Polar metabolites in lungs of female C3H/HeN mice under room air

Lungs from young adult female C3H/HeN mice, given a saline injection and kept in room air, were extracted with acetonitrile and water. The extracts were profiled by hydrophilic-interaction LC-MS in positive mode. These animals were the untreated controls in a study of hyperoxic lung injury and of aurothioglucose, a gold drug that inhibits thioredoxin reductase.

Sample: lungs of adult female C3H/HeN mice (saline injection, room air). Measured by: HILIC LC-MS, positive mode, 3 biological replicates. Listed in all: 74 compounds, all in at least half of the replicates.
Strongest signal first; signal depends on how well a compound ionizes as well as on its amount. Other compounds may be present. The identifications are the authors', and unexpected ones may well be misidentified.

Glycerophosphocholine; CAR 2:0; Creatine; Nicotinamide; Glutamic acid; Glutathione; Glutamine; Hypoxanthine; Adenosine; Histidine; Aspartic acid; Taurine; Phenylalanine; Adenine; Lysine; Proline; Tryptophan; Xanthine; Methionine; Hypotaurine; Phenylpyruvic acid; N6,N6,N6-Trimethyllysine; Serine; Trigonelline; 1-Methylhistidine; Indole; Creatinine; Pantothenic acid; S-Adenosylhomocysteine; Inosine.
Uracil; Hippuric acid; Aminoadipic acid; Histamine; Guanidoacetic acid; 2-Hydroxypyridine; Guanosine; 2-Glycerophosphoric acid; Uric acid; Benzoic acid; CAR 12:0; Urocanic acid; Thiamine monophosphate; Phenylethylamine; Docosahexaenoic acid; Cytidine; Kynurenine; Linoleic acid; Anserine; N-Acetylneuraminic acid; 5-Hydroxyindoleacetic acid; Oleic acid; Palmitoleic acid; Serotonin; N-Acetylaspartic acid; Cortexolone: seen in 2 of 3; Dimethylbenzimidazole; Salsolinol; N-Acetylglutamic acid; Uridine.
gamma-Linolenic acid; Pyridoxal; Retinoic acid; Glucosamine; cAMP; Indoleacetic acid; Riboflavin; Tryptophanol; Allantoin; N-Acetylgalactosamine: seen in 2 of 3; Quinaldic acid; Sphinganine; N-Acetylphenylalanine; N-Acetylmethionine.

Glycerophosphocholine, acetylcarnitine (CAR 2:0), creatine, nicotinamide and glutamate lead the list, with glutathione close behind. Compounds were named by accurate mass, so isomers cannot be told apart and some names are tentative.